# Urine metabolites three weeks before death versus more than 12 weeks before death in human lung cancer (negative ion mode)

Spot urine from patients with incurable lung cancer was compared between those whose final sample came about three weeks before death and those whose final sample came more than twelve weeks before death. The two groups are different patients, and diet was not controlled.

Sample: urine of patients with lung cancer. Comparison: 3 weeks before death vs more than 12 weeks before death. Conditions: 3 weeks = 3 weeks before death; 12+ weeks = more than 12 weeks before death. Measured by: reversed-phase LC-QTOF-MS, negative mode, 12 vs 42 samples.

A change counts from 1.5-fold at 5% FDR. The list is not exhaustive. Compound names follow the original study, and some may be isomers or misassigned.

Of 242 compounds tested, 1 was higher and none lower in “3 weeks” than in “12+ weeks”.

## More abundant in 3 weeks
{"molecule": "Sarcosine", "factor": "2.4x", "replicates agreeing": "9/12", "q": 0.02}

Sarcosine (N-methylglycine), an intermediate of choline and one-carbon metabolism, is higher three weeks before death.